# Canis lupus MYBBP1A – MYB binding protein 1a

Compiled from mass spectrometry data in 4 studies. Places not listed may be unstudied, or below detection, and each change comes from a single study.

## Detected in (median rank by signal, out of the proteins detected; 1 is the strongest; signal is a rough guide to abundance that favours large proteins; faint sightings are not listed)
MDCK cells (Canis lupus familiaris with Influenza A virus); rank 390 of 1300 (1 study)
endothelial colony-forming cells; rank 940 of 7200 (1 study)
SI-6 cells (Canis lupus familiaris with Influenza A virus); rank 420 of 1300 (1 study)
mammary tumor; rank 600 of 2000 (1 study)

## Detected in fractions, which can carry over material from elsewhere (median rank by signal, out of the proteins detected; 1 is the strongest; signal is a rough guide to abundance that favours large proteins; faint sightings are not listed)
dog uterine stromal cells, extracellular vesicles; rank 580 of 2200 (1 study)